**Drosophila melanogaster CadN (Neural-cadherin)**

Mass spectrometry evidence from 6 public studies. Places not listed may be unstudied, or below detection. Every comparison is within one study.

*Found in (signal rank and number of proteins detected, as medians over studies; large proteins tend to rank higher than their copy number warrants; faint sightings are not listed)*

- larva [no. 590 of 5000 (1 study)]
- prepupa [no. 890 of 6900 (1 study)]
- head [no. 780 of 5300 (3 studies, 690 to 1700)]

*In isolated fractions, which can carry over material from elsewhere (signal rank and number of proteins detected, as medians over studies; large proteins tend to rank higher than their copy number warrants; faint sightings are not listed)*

- brain, mitochondria [no. 450 of 2000 (1 study)]

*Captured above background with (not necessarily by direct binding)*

- immunoprecipitates from synaptosome preparations of adult Drosophila melanogaster heads | anti-BRP immunoprecipitation vs IgG control | 14× (n=4)